# Caenorhabditis elegans wrt-10, WaRThog (Hedgehog-like family) [Q09635]

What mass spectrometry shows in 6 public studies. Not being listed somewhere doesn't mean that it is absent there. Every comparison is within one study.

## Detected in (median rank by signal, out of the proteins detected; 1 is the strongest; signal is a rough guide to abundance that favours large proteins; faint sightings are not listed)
  larva [#1100 of 3300 (1 study)]
  young adult [#2100 of 5400 (1 study)]
  embryo [#1300 of 1900 (1 study)]
  whole organism [#2500 of 5200 (2 studies, 1900 to 3100)]

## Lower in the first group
  UV-B (60 mJ/cm2, 6 h) vs mock treatment — whole L1 larvae of Caenorhabditis elegans (wild type N2) — 52× (n=5)
  UV-B (60 mJ/cm2, 6 h) vs mock treatment — whole L1 larvae of Caenorhabditis elegans lin-52(n771) mutants — 86× (n=5)
  cisplatin (300 ug/ml, 6 h) vs untreated — 1-day-old adult Caenorhabditis elegans wild-type worms — 9.5× (n=4)